**Compounds identified in culture supernatant of Synechocystis sp. PCC 6803 (glucose-tolerant substrain)**

Synechocystis sp. PCC 6803 is a unicellular freshwater cyanobacterium widely used as a model for photosynthesis, and the GT-T substrain is a glucose-tolerant lineage. Cells were grown in shaking flasks and removed by centrifugation. The spent medium was concentrated by solid-phase extraction, and compounds were named by matching their fragment spectra against reference libraries.

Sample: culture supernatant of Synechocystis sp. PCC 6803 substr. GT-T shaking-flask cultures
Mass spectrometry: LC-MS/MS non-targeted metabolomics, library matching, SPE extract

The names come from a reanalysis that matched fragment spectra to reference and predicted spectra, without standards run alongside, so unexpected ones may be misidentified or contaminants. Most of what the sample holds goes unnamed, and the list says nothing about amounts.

Dihydroactinidiolide
Loliolide
Lumichrome
N-Acetylglucosamine
N6-Threonylcarbamoyladenosine
Trp-Phe
Trp-Trp

Dihydroactinidiolide and loliolide are breakdown products of carotenoids, pigments that cyanobacteria make in abundance. Lumichrome forms when riboflavin breaks down, particularly in light. N6-threonylcarbamoyladenosine is a modified nucleoside from tRNA and may reflect RNA turnover or lysed cells.